# CD81 CD81 molecule in Equus caballus

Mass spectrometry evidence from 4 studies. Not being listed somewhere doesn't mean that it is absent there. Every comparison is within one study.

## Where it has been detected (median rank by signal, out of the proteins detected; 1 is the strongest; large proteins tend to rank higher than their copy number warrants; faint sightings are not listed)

deep digital flexor tendon [no. 320 of 3900 (1 study)]
superficial digital flexor tendon [no. 440 of 4600 (1 study)]
common digital extensor tendon [no. 520 of 3800 (1 study)]
myofibroblasts [no. 1200 of 3200 (1 study)]
endometrium [no. 1200 of 2000 (1 study)]
right atrium [no. 2500 of 4800 (1 study)]
left atrium [no. 2400 of 4500 (1 study)]
left ventricle [no. 2600 of 4500 (1 study)]
right ventricle [no. 2600 of 4600 (1 study)]

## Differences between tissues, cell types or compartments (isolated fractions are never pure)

deep digital flexor tendon vs common digital extensor tendon — Equus caballus — 1.7× higher (n=19)